Macaca mulatta CKB, Creatine kinase B-type

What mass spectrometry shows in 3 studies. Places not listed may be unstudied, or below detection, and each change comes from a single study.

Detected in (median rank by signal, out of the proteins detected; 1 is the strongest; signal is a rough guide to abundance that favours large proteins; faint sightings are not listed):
- primary visual cortex  rank 3 of 1200 (1 study)
- entorhinal cortex  rank 6 of 1300 (1 study)
- hippocampus  rank 14 of 5800 (1 study)
- dorsolateral prefrontal cortex  rank 9 of 1100 (1 study)
- stomach  rank 36 of 6600 (1 study)
- cecum  rank 47 of 6500 (1 study)
- carotid artery  rank 59 of 4500 (1 study)
- femoral artery  rank 81 of 3500 (1 study)
- ileocecum  rank 100 of 5300 (1 study)
- uterus  rank 99 of 4800 (1 study)
- femoral vein  rank 120 of 3300 (1 study)
- adrenal gland  rank 270 of 7100 (1 study)
- thymus  rank 330 of 6800 (1 study)
- skin of back  rank 300 of 5300 (1 study)
- thyroid gland  rank 300 of 5000 (1 study)
- ovary  rank 390 of 4400 (1 study)
- spleen  rank 540 of 6400 (1 study)
- kidney  rank 560 of 5900 (1 study)
- lung  rank 900 of 6200 (1 study)
- liver  rank 1900 of 4900 (1 study)
- pancreas  rank 2500 of 5300 (1 study)

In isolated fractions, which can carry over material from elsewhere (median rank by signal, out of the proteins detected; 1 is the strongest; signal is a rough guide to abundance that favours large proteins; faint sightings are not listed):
- prefrontal cortex, heat-stable fraction  rank 43 of 1200 (1 study)

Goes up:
- elderly (23-27 years) vs juvenile (3 years) — ovary of female rhesus macaques — 3-fold (n=4)